# PA 20:0_20:4

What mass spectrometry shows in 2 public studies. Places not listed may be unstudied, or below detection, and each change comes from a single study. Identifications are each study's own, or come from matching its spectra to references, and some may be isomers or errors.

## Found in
• liver (Mus musculus) — 1 study
• bone marrow-derived macrophages (Mus musculus) — 1 study

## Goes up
• bone marrow-derived macrophages from mice | LPS plus IFNγ vs untreated | 2.5× (n=4)